Polynucleotide phosphorylase 1 (PNPT1) in Canis lupus [E2QWK2]

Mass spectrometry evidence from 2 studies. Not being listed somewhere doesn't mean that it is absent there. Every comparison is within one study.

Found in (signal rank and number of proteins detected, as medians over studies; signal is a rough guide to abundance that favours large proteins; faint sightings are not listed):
- endothelial colony-forming cells [no. 1100 of 7200 (1 study)]
- MDCK cells (Canis lupus familiaris with Influenza A virus) [no. 580 of 1300 (1 study)]
- SI-6 cells (Canis lupus familiaris with Influenza A virus) [no. 600 of 1300 (1 study)]